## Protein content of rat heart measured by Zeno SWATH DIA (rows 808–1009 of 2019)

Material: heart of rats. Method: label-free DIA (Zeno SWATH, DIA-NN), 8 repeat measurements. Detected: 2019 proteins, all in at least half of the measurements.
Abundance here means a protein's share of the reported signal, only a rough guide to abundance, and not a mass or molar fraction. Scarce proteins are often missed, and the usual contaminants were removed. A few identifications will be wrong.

{"gene": "Ehd3", "name": "EH domain-containing protein 3", "amount (ppm)": 95, "seen_in": "8/8"}
{"gene": "Eif4e", "name": "Eukaryotic translation initiation factor 4E", "amount (ppm)": 94, "seen_in": "8/8"}
{"gene": "Pdlim3", "name": "PDZ and LIM domain protein 3", "amount (ppm)": 94, "seen_in": "8/8"}
{"gene": "Timm8b", "name": "Mitochondrial import inner membrane translocase subunit Tim8 B", "amount (ppm)": 94, "seen_in": "8/8"}
{"gene": "Mlycd", "name": "Malonyl-CoA decarboxylase, mitochondrial", "amount (ppm)": 94, "seen_in": "8/8"}
{"gene": "Slc8a1", "name": "Sodium/calcium exchanger 1", "amount (ppm)": 94, "seen_in": "8/8"}
{"gene": "Sirt5", "name": "NAD-dependent protein deacylase sirtuin-5, mitochondrial", "amount (ppm)": 94, "seen_in": "8/8"}
{"gene": "Sumo2", "name": "Small ubiquitin-related modifier 2", "amount (ppm)": 93, "seen_in": "8/8"}
{"gene": "Speg", "name": "Striated muscle-specific serine/threonine-protein kinase", "amount (ppm)": 93, "seen_in": "8/8"}
{"gene": "Capza1", "name": "F-actin-capping protein subunit alpha-1", "amount (ppm)": 92, "seen_in": "8/8"}
{"gene": "Prps1", "name": "Ribose-phosphate pyrophosphokinase 1", "amount (ppm)": 92, "seen_in": "8/8"}
{"gene": "Txndc12", "name": "Thioredoxin domain-containing protein 12", "amount (ppm)": 92, "seen_in": "8/8"}
{"gene": "Psmc2", "name": "26S proteasome regulatory subunit 7", "amount (ppm)": 92, "seen_in": "8/8"}
{"gene": "Mylk2", "name": "Myosin light chain kinase 2, skeletal/cardiac muscle", "amount (ppm)": 92, "seen_in": "8/8"}
{"gene": "Nceh1", "name": "Neutral cholesterol ester hydrolase 1", "amount (ppm)": 92, "seen_in": "8/8"}
{"gene": "Akap1", "name": "A-kinase anchor protein 1, mitochondrial", "amount (ppm)": 92, "seen_in": "8/8"}
{"gene": "Arl8b", "name": "ADP-ribosylation factor-like protein 8B", "amount (ppm)": 91, "seen_in": "8/8"}
{"gene": "Agt", "name": "Angiotensinogen", "amount (ppm)": 91, "seen_in": "8/8"}
{"gene": "Gmps", "name": "GMP synthase [glutamine-hydrolyzing]", "amount (ppm)": 91, "seen_in": "8/8"}
{"gene": "Rras", "name": "Ras-related protein R-Ras", "amount (ppm)": 90, "seen_in": "8/8"}
{"gene": "Cavin3", "name": "Caveolae-associated protein 3", "amount (ppm)": 90, "seen_in": "8/8"}
{"gene": "Actr3", "name": "Actin-related protein 3", "amount (ppm)": 90, "seen_in": "8/8"}
{"gene": "Pcyt2", "name": "Ethanolamine-phosphate cytidylyltransferase", "amount (ppm)": 89, "seen_in": "8/8"}
{"gene": "Mbnl2", "name": "Muscleblind-like protein 2", "amount (ppm)": 89, "seen_in": "8/8"}
{"gene": "Mthfd1", "name": "C-1-tetrahydrofolate synthase, cytoplasmic", "amount (ppm)": 89, "seen_in": "8/8"}
{"gene": "Stmn1", "name": "Stathmin", "amount (ppm)": 89, "seen_in": "8/8"}
{"gene": "Rps17", "name": "Small ribosomal subunit protein eS17", "amount (ppm)": 89, "seen_in": "8/8"}
{"gene": "C4", "name": "Complement C4", "amount (ppm)": 89, "seen_in": "8/8"}
{"gene": "Tomm22", "name": "Mitochondrial import receptor subunit TOM22 homolog", "amount (ppm)": 89, "seen_in": "8/8"}
{"gene": "Sarnp", "name": "SAP domain-containing ribonucleoprotein", "amount (ppm)": 88, "seen_in": "8/8"}
{"gene": "Cox6a2", "name": "Cytochrome c oxidase subunit 6A2, mitochondrial", "amount (ppm)": 88, "seen_in": "8/8"}
{"gene": "Capns1", "name": "Calpain small subunit 1", "amount (ppm)": 88, "seen_in": "8/8"}
{"gene": "Ppid", "name": "Peptidyl-prolyl cis-trans isomerase D", "amount (ppm)": 88, "seen_in": "8/8"}
{"gene": "Sh3glb1", "name": "Endophilin-B1", "amount (ppm)": 88, "seen_in": "8/8"}
{"gene": "Ppp1r12a", "name": "Protein phosphatase 1 regulatory subunit 12A", "amount (ppm)": 87, "seen_in": "8/8"}
{"gene": "Septin8", "name": "Septin-8", "amount (ppm)": 87, "seen_in": "8/8"}
{"gene": "P02761", "name": "Major urinary protein", "amount (ppm)": 87, "seen_in": "8/8"}
{"gene": "Psmc5", "name": "26S proteasome regulatory subunit 8", "amount (ppm)": 87, "seen_in": "8/8"}
{"gene": "Nucb1", "name": "Nucleobindin-1", "amount (ppm)": 86, "seen_in": "8/8"}
{"gene": "Akr1a1", "name": "Aldo-keto reductase family 1 member A1", "amount (ppm)": 86, "seen_in": "8/8"}
{"gene": "Mapre3", "name": "Microtubule-associated protein RP/EB family member 3", "amount (ppm)": 86, "seen_in": "8/8"}
{"gene": "Atp1a4", "name": "Sodium/potassium-transporting ATPase subunit alpha-4", "amount (ppm)": 86, "seen_in": "8/8"}
{"gene": "Pdcd6ip", "name": "Programmed cell death 6-interacting protein", "amount (ppm)": 85, "seen_in": "8/8"}
{"gene": "Phkg1", "name": "Phosphorylase b kinase gamma catalytic chain, skeletal muscle/heart isoform", "amount (ppm)": 85, "seen_in": "8/8"}
{"gene": "Nras", "name": "GTPase NRas", "amount (ppm)": 85, "seen_in": "8/8"}
{"gene": "Plaa", "name": "Phospholipase A-2-activating protein", "amount (ppm)": 85, "seen_in": "8/8"}
{"gene": "Flot1", "name": "Flotillin-1", "amount (ppm)": 84, "seen_in": "8/8"}
{"gene": "Clta", "name": "Clathrin light chain A", "amount (ppm)": 84, "seen_in": "8/8"}
{"gene": "Gys1", "name": "Glycogen [starch] synthase, muscle", "amount (ppm)": 84, "seen_in": "8/8"}
{"gene": "Fgf1", "name": "Fibroblast growth factor 1", "amount (ppm)": 84, "seen_in": "8/8"}
{"gene": "Fxr1", "name": "RNA-binding protein FXR1", "amount (ppm)": 83, "seen_in": "8/8"}
{"gene": "Gnao1", "name": "Guanine nucleotide-binding protein G(o) subunit alpha", "amount (ppm)": 83, "seen_in": "8/8"}
{"gene": "Psmb2", "name": "Proteasome subunit beta type-2", "amount (ppm)": 83, "seen_in": "8/8"}
{"gene": "Vars1", "name": "Valine--tRNA ligase", "amount (ppm)": 83, "seen_in": "8/8"}
{"gene": "Cast", "name": "Calpastatin", "amount (ppm)": 82, "seen_in": "8/8"}
{"gene": "Prkaa2", "name": "5'-AMP-activated protein kinase catalytic subunit alpha-2", "amount (ppm)": 82, "seen_in": "8/8"}
{"gene": "Ddb1", "name": "DNA damage-binding protein 1", "amount (ppm)": 82, "seen_in": "8/8"}
{"gene": "Cbr4", "name": "3-oxoacyl-[acyl-carrier-protein] reductase", "amount (ppm)": 82, "seen_in": "8/8"}
{"gene": "Gnb3", "name": "Guanine nucleotide-binding protein G(I)/G(S)/G(T) subunit beta-3", "amount (ppm)": 82, "seen_in": "8/8"}
{"gene": "Mtdh", "name": "Protein LYRIC", "amount (ppm)": 82, "seen_in": "8/8"}
{"gene": "Pfdn2", "name": "Prefoldin subunit 2", "amount (ppm)": 82, "seen_in": "8/8"}
{"gene": "Paics", "name": "Bifunctional phosphoribosylaminoimidazole carboxylase/phosphoribosylaminoimidazole succinocarboxamide synthetase", "amount (ppm)": 82, "seen_in": "8/8"}
{"gene": "Rps10", "name": "Small ribosomal subunit protein eS10", "amount (ppm)": 82, "seen_in": "8/8"}
{"gene": "Aak1", "name": "AP2-associated protein kinase 1", "amount (ppm)": 82, "seen_in": "8/8"}
{"gene": "P20759", "name": "Ig gamma-1 chain C region", "amount (ppm)": 81, "seen_in": "8/8"}
{"gene": "Entpd2", "name": "Ectonucleoside triphosphate diphosphohydrolase 2", "amount (ppm)": 81, "seen_in": "8/8"}
{"gene": "Ca4", "name": "Carbonic anhydrase 4", "amount (ppm)": 81, "seen_in": "8/8"}
{"gene": "Pabpc1", "name": "Polyadenylate-binding protein 1", "amount (ppm)": 81, "seen_in": "8/8"}
{"gene": "Ralgapa1", "name": "Ral GTPase-activating protein subunit alpha-1", "amount (ppm)": 81, "seen_in": "7/8"}
{"gene": "Pa2g4", "name": "Proliferation-associated protein 2G4", "amount (ppm)": 81, "seen_in": "8/8"}
{"gene": "Gdi1", "name": "Rab GDP dissociation inhibitor alpha", "amount (ppm)": 81, "seen_in": "8/8"}
{"gene": "Hspb3", "name": "Heat shock protein beta-3", "amount (ppm)": 80, "seen_in": "8/8"}
{"gene": "Tecr", "name": "Very-long-chain enoyl-CoA reductase", "amount (ppm)": 80, "seen_in": "8/8"}
{"gene": "Capn2", "name": "Calpain-2 catalytic subunit", "amount (ppm)": 80, "seen_in": "8/8"}
{"gene": "Cand1", "name": "Cullin-associated NEDD8-dissociated protein 1", "amount (ppm)": 80, "seen_in": "8/8"}
{"gene": "Pnp", "name": "Purine nucleoside phosphorylase", "amount (ppm)": 80, "seen_in": "8/8"}
{"gene": "Pyroxd2", "name": "Pyridine nucleotide-disulfide oxidoreductase domain-containing protein 2", "amount (ppm)": 80, "seen_in": "8/8"}
{"gene": "Kifbp", "name": "KIF-binding protein", "amount (ppm)": 80, "seen_in": "8/8"}
{"gene": "Klhl41", "name": "Kelch-like protein 41", "amount (ppm)": 80, "seen_in": "8/8"}
{"gene": "Akap2", "name": "A-kinase anchor protein 2", "amount (ppm)": 79, "seen_in": "8/8"}
{"gene": "Psmb6", "name": "Proteasome subunit beta type-6", "amount (ppm)": 79, "seen_in": "8/8"}
{"gene": "Ddx1", "name": "ATP-dependent RNA helicase DDX1", "amount (ppm)": 79, "seen_in": "8/8"}
{"gene": "Tmed9", "name": "Transmembrane emp24 domain-containing protein 9", "amount (ppm)": 79, "seen_in": "8/8"}
{"gene": "Bag6", "name": "Large proline-rich protein BAG6", "amount (ppm)": 79, "seen_in": "8/8"}
{"gene": "Gimap4", "name": "GTPase IMAP family member 4", "amount (ppm)": 79, "seen_in": "8/8"}
{"gene": "Cops8", "name": "COP9 signalosome complex subunit 8", "amount (ppm)": 78, "seen_in": "8/8"}
{"gene": "Rab1b", "name": "Ras-related protein Rab-1B", "amount (ppm)": 78, "seen_in": "8/8"}
{"gene": "Npm1", "name": "Nucleophosmin", "amount (ppm)": 78, "seen_in": "8/8"}
{"gene": "Rab8a", "name": "Ras-related protein Rab-8A", "amount (ppm)": 78, "seen_in": "8/8"}
{"gene": "Ap2m1", "name": "AP-2 complex subunit mu", "amount (ppm)": 78, "seen_in": "8/8"}
{"gene": "Psmc4", "name": "26S proteasome regulatory subunit 6B", "amount (ppm)": 78, "seen_in": "8/8"}
{"gene": "Rps5", "name": "Small ribosomal subunit protein uS7", "amount (ppm)": 78, "seen_in": "8/8"}
{"gene": "Akr7a2", "name": "Aflatoxin B1 aldehyde reductase member 2", "amount (ppm)": 77, "seen_in": "8/8"}
{"gene": "Pc", "name": "Pyruvate carboxylase, mitochondrial", "amount (ppm)": 77, "seen_in": "8/8"}
{"gene": "Psmd11", "name": "26S proteasome non-ATPase regulatory subunit 11", "amount (ppm)": 77, "seen_in": "8/8"}
{"gene": "Slc25a18", "name": "Mitochondrial glutamate carrier 2", "amount (ppm)": 77, "seen_in": "8/8"}
{"gene": "Rpl30", "name": "Large ribosomal subunit protein eL30", "amount (ppm)": 77, "seen_in": "8/8"}
{"gene": "Eif2s3", "name": "Eukaryotic translation initiation factor 2 subunit 3, X-linked", "amount (ppm)": 77, "seen_in": "8/8"}
{"gene": "Camk2d", "name": "Calcium/calmodulin-dependent protein kinase type II subunit delta", "amount (ppm)": 77, "seen_in": "8/8"}
{"gene": "Psmd9", "name": "26S proteasome non-ATPase regulatory subunit 9", "amount (ppm)": 76, "seen_in": "8/8"}
{"gene": "Dnm2", "name": "Dynamin-2", "amount (ppm)": 76, "seen_in": "8/8"}
{"gene": "Ptpn11", "name": "Tyrosine-protein phosphatase non-receptor type 11", "amount (ppm)": 76, "seen_in": "8/8"}
{"gene": "Eml1", "name": "Echinoderm microtubule-associated protein-like 1", "amount (ppm)": 76, "seen_in": "8/8"}
{"gene": "Cnn3", "name": "Calponin-3", "amount (ppm)": 76, "seen_in": "8/8"}
{"gene": "Rps15", "name": "Small ribosomal subunit protein uS19", "amount (ppm)": 76, "seen_in": "8/8"}
{"gene": "Phyh", "name": "Phytanoyl-CoA dioxygenase, peroxisomal", "amount (ppm)": 75, "seen_in": "8/8"}
{"gene": "Cd9", "name": "CD9 antigen", "amount (ppm)": 75, "seen_in": "8/8"}
{"gene": "Arpc1a", "name": "Actin-related protein 2/3 complex subunit 1A", "amount (ppm)": 75, "seen_in": "8/8"}
{"gene": "Trappc3", "name": "Trafficking protein particle complex subunit 3", "amount (ppm)": 75, "seen_in": "8/8"}
{"gene": "Mapk3", "name": "Mitogen-activated protein kinase 3", "amount (ppm)": 75, "seen_in": "8/8"}
{"gene": "Rbmx", "name": "RNA-binding motif protein, X chromosome", "amount (ppm)": 75, "seen_in": "8/8"}
{"gene": "Pak2", "name": "Serine/threonine-protein kinase PAK 2", "amount (ppm)": 74, "seen_in": "8/8"}
{"gene": "Cox6a1", "name": "Cytochrome c oxidase subunit 6A1, mitochondrial", "amount (ppm)": 74, "seen_in": "8/8"}
{"gene": "Fdxr", "name": "NADPH:adrenodoxin oxidoreductase, mitochondrial", "amount (ppm)": 74, "seen_in": "8/8"}
{"gene": "Ndufaf3", "name": "NADH dehydrogenase [ubiquinone] 1 alpha subcomplex assembly factor 3", "amount (ppm)": 74, "seen_in": "8/8"}
{"gene": "Nqo2", "name": "Ribosyldihydronicotinamide dehydrogenase [quinone]", "amount (ppm)": 74, "seen_in": "8/8"}
{"gene": "Rpl36a", "name": "Large ribosomal subunit protein eL42", "amount (ppm)": 74, "seen_in": "8/8"}
{"gene": "Impa1", "name": "Inositol monophosphatase 1", "amount (ppm)": 74, "seen_in": "8/8"}
{"gene": "Eif4h", "name": "Eukaryotic translation initiation factor 4H", "amount (ppm)": 74, "seen_in": "8/8"}
{"gene": "Psmb4", "name": "Proteasome subunit beta type-4", "amount (ppm)": 73, "seen_in": "8/8"}
{"gene": "Fubp1", "name": "Far upstream element-binding protein 1", "amount (ppm)": 73, "seen_in": "8/8"}
{"gene": "Rps29", "name": "Small ribosomal subunit protein uS14", "amount (ppm)": 73, "seen_in": "8/8"}
{"gene": "Ctnnb1", "name": "Catenin beta-1", "amount (ppm)": 73, "seen_in": "8/8"}
{"gene": "Anxa4", "name": "Annexin A4", "amount (ppm)": 73, "seen_in": "8/8"}
{"gene": "Rpn1", "name": "Dolichyl-diphosphooligosaccharide--protein glycosyltransferase subunit 1", "amount (ppm)": 73, "seen_in": "8/8"}
{"gene": "Mapk1", "name": "Mitogen-activated protein kinase 1", "amount (ppm)": 73, "seen_in": "8/8"}
{"gene": "Myh11", "name": "Myosin-11", "amount (ppm)": 73, "seen_in": "8/8"}
{"gene": "Sars1", "name": "Serine--tRNA ligase, cytoplasmic", "amount (ppm)": 73, "seen_in": "8/8"}
{"gene": "Nenf", "name": "Neudesin", "amount (ppm)": 73, "seen_in": "8/8"}
{"gene": "Czib", "name": "CXXC motif containing zinc binding protein", "amount (ppm)": 73, "seen_in": "8/8"}
{"gene": "Pi4ka", "name": "Phosphatidylinositol 4-kinase alpha", "amount (ppm)": 72, "seen_in": "8/8"}
{"gene": "Impa2", "name": "Inositol monophosphatase 2", "amount (ppm)": 72, "seen_in": "8/8"}
{"gene": "Eif5", "name": "Eukaryotic translation initiation factor 5", "amount (ppm)": 72, "seen_in": "8/8"}
{"gene": "Tmpo", "name": "Lamina-associated polypeptide 2, isoform beta", "amount (ppm)": 72, "seen_in": "8/8"}
{"gene": "Safb", "name": "Scaffold attachment factor B1", "amount (ppm)": 72, "seen_in": "8/8"}
{"gene": "Wars1", "name": "Tryptophan--tRNA ligase, cytoplasmic", "amount (ppm)": 72, "seen_in": "8/8"}
{"gene": "Cpa3", "name": "Mast cell carboxypeptidase A", "amount (ppm)": 72, "seen_in": "8/8"}
{"gene": "Add1", "name": "Alpha-adducin", "amount (ppm)": 72, "seen_in": "8/8"}
{"gene": "Vps4a", "name": "Vacuolar protein sorting-associated protein 4A", "amount (ppm)": 72, "seen_in": "8/8"}
{"gene": "Afg1l", "name": "AFG1-like ATPase", "amount (ppm)": 72, "seen_in": "8/8"}
{"gene": "Rab18", "name": "Ras-related protein Rab-18", "amount (ppm)": 71, "seen_in": "8/8"}
{"gene": "Pkn2", "name": "Serine/threonine-protein kinase N2", "amount (ppm)": 71, "seen_in": "5/8"}
{"gene": "Vps26a", "name": "Vacuolar protein sorting-associated protein 26A", "amount (ppm)": 71, "seen_in": "8/8"}
{"gene": "Pdap1", "name": "28 kDa heat- and acid-stable phosphoprotein", "amount (ppm)": 71, "seen_in": "8/8"}
{"gene": "Surf1", "name": "Surfeit locus protein 1", "amount (ppm)": 71, "seen_in": "8/8"}
{"gene": "Rpl37a", "name": "Large ribosomal subunit protein eL43", "amount (ppm)": 71, "seen_in": "8/8"}
{"gene": "Rab10", "name": "Ras-related protein Rab-10", "amount (ppm)": 71, "seen_in": "6/8"}
{"gene": "Fscn1", "name": "Fascin", "amount (ppm)": 71, "seen_in": "8/8"}
{"gene": "Manf", "name": "Mesencephalic astrocyte-derived neurotrophic factor", "amount (ppm)": 71, "seen_in": "8/8"}
{"gene": "Sgta", "name": "Small glutamine-rich tetratricopeptide repeat-containing protein alpha", "amount (ppm)": 71, "seen_in": "8/8"}
{"gene": "Rab21", "name": "Ras-related protein Rab-21", "amount (ppm)": 70, "seen_in": "8/8"}
{"gene": "Rock2", "name": "Rho-associated protein kinase 2", "amount (ppm)": 70, "seen_in": "8/8"}
{"gene": "Psmd13", "name": "26S proteasome non-ATPase regulatory subunit 13", "amount (ppm)": 70, "seen_in": "8/8"}
{"gene": "Sparc", "name": "SPARC", "amount (ppm)": 70, "seen_in": "8/8"}
{"gene": "Lamp1", "name": "Lysosome-associated membrane glycoprotein 1", "amount (ppm)": 70, "seen_in": "8/8"}
{"gene": "Mpi", "name": "Mannose-6-phosphate isomerase", "amount (ppm)": 70, "seen_in": "8/8"}
{"gene": "Lrrc8a", "name": "Volume-regulated anion channel subunit LRRC8A", "amount (ppm)": 69, "seen_in": "6/8"}
{"gene": "Arpc1b", "name": "Actin-related protein 2/3 complex subunit 1B", "amount (ppm)": 69, "seen_in": "8/8"}
{"gene": "Txnrd1", "name": "Thioredoxin reductase 1, cytoplasmic", "amount (ppm)": 69, "seen_in": "8/8"}
{"gene": "Qki", "name": "KH domain-containing RNA-binding protein QKI", "amount (ppm)": 69, "seen_in": "8/8"}
{"gene": "Mavs", "name": "Mitochondrial antiviral-signaling protein", "amount (ppm)": 69, "seen_in": "8/8"}
{"gene": "Blmh", "name": "Bleomycin hydrolase", "amount (ppm)": 69, "seen_in": "8/8"}
{"gene": "Coq5", "name": "2-methoxy-6-polyprenyl-1,4-benzoquinol methylase, mitochondrial", "amount (ppm)": 68, "seen_in": "8/8"}
{"gene": "Tmem11", "name": "Transmembrane protein 11, mitochondrial", "amount (ppm)": 68, "seen_in": "8/8"}
{"gene": "Stx12", "name": "Syntaxin-12", "amount (ppm)": 68, "seen_in": "8/8"}
{"gene": "Pex19", "name": "Peroxisomal biogenesis factor 19", "amount (ppm)": 68, "seen_in": "8/8"}
{"gene": "Ufc1", "name": "Ubiquitin-fold modifier-conjugating enzyme 1", "amount (ppm)": 68, "seen_in": "8/8"}
{"gene": "Rps23", "name": "Small ribosomal subunit protein uS12", "amount (ppm)": 68, "seen_in": "8/8"}
{"gene": "Hdgf", "name": "Hepatoma-derived growth factor", "amount (ppm)": 68, "seen_in": "8/8"}
{"gene": "Hras", "name": "GTPase HRas", "amount (ppm)": 67, "seen_in": "8/8"}
{"gene": "Impdh2", "name": "Inosine-5'-monophosphate dehydrogenase 2", "amount (ppm)": 67, "seen_in": "8/8"}
{"gene": "Ddah2", "name": "Putative hydrolase DDAH2", "amount (ppm)": 67, "seen_in": "8/8"}
{"gene": "Kars1", "name": "Lysine--tRNA ligase", "amount (ppm)": 67, "seen_in": "8/8"}
{"gene": "Xdh", "name": "Xanthine dehydrogenase/oxidase", "amount (ppm)": 67, "seen_in": "8/8"}
{"gene": "Ppm1a", "name": "Protein phosphatase 1A", "amount (ppm)": 67, "seen_in": "8/8"}
{"gene": "Krt8", "name": "Keratin, type II cytoskeletal 8", "amount (ppm)": 67, "seen_in": "8/8"}
{"gene": "Prpf19", "name": "Pre-mRNA-processing factor 19", "amount (ppm)": 67, "seen_in": "8/8"}
{"gene": "Psmd2", "name": "26S proteasome non-ATPase regulatory subunit 2", "amount (ppm)": 66, "seen_in": "8/8"}
{"gene": "Mecr", "name": "Enoyl-[acyl-carrier-protein] reductase, mitochondrial", "amount (ppm)": 66, "seen_in": "8/8"}
{"gene": "Sugt1", "name": "Protein SGT1 homolog", "amount (ppm)": 66, "seen_in": "8/8"}
{"gene": "Psap", "name": "Prosaposin", "amount (ppm)": 66, "seen_in": "8/8"}
{"gene": "Spr", "name": "Sepiapterin reductase", "amount (ppm)": 65, "seen_in": "8/8"}
{"gene": "Msrb2", "name": "Methionine-R-sulfoxide reductase B2, mitochondrial", "amount (ppm)": 65, "seen_in": "8/8"}
{"gene": "Ap2b1", "name": "AP-2 complex subunit beta", "amount (ppm)": 65, "seen_in": "8/8"}
{"gene": "Ppp1r7", "name": "Protein phosphatase 1 regulatory subunit 7", "amount (ppm)": 64, "seen_in": "8/8"}
{"gene": "Enpep", "name": "Glutamyl aminopeptidase", "amount (ppm)": 64, "seen_in": "8/8"}
{"gene": "Nmt1", "name": "Glycylpeptide N-tetradecanoyltransferase 1", "amount (ppm)": 64, "seen_in": "8/8"}
{"gene": "Rab3a", "name": "Ras-related protein Rab-3A", "amount (ppm)": 64, "seen_in": "7/8"}
{"gene": "Palm", "name": "Paralemmin-1", "amount (ppm)": 64, "seen_in": "8/8"}
{"gene": "B0BNC9", "name": "Quinone oxidoreductase-like protein 2", "amount (ppm)": 64, "seen_in": "8/8"}
{"gene": "D2hgdh", "name": "D-2-hydroxyglutarate dehydrogenase, mitochondrial", "amount (ppm)": 63, "seen_in": "8/8"}
{"gene": "Ube2d2b", "name": "Ubiquitin-conjugating enzyme E2 D2B", "amount (ppm)": 63, "seen_in": "8/8"}
{"gene": "Cyb5b", "name": "Cytochrome b5 type B", "amount (ppm)": 63, "seen_in": "8/8"}
{"gene": "Atad3a", "name": "ATPase family AAA domain-containing protein 3A", "amount (ppm)": 63, "seen_in": "8/8"}
{"gene": "Ptbp1", "name": "Polypyrimidine tract-binding protein 1", "amount (ppm)": 63, "seen_in": "8/8"}
{"gene": "Nucb2", "name": "Nucleobindin-2", "amount (ppm)": 63, "seen_in": "8/8"}
{"gene": "Fam136a", "name": "Protein FAM136A", "amount (ppm)": 63, "seen_in": "8/8"}
{"gene": "Pea15", "name": "Astrocytic phosphoprotein PEA-15", "amount (ppm)": 63, "seen_in": "8/8"}
{"gene": "Ddost", "name": "Dolichyl-diphosphooligosaccharide--protein glycosyltransferase 48 kDa subunit", "amount (ppm)": 62, "seen_in": "8/8"}
{"gene": "Tmed10", "name": "Transmembrane emp24 domain-containing protein 10", "amount (ppm)": 62, "seen_in": "8/8"}
{"gene": "Fkbp4", "name": "Peptidyl-prolyl cis-trans isomerase FKBP4", "amount (ppm)": 62, "seen_in": "8/8"}
{"gene": "Mcam", "name": "Cell surface glycoprotein MUC18", "amount (ppm)": 62, "seen_in": "8/8"}